**SCO2986, Organic hydroperoxide resistance protein, Streptomyces coelicolor**

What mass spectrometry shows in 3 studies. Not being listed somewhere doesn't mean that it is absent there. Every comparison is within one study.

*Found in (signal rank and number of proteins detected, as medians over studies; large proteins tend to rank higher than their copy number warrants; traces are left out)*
* cultured cells; no. 880 of 2000 (3 studies, 850 to 1000)

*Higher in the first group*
* strain 2H1A vs wild type, in Streptomyces coelicolor colonies grown on SFM agar: 2.1x (n=3)
* strain 8H1B vs wild type, in Streptomyces coelicolor colonies grown on SFM agar: 3.1x (n=3)
* strain 9H1B vs wild type, in Streptomyces coelicolor colonies grown on SFM agar: 2.7x (n=3)
* atrA overexpression vs empty vector, both in scbA deletion strain, 27 h, in Streptomyces coelicolor A3(2) scbA deletion strains grown on solid 79NG medium: 1.9x (n=3)

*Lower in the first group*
* strain 9H1A vs wild type, in Streptomyces coelicolor colonies grown on SFM agar: 1.7x (n=3)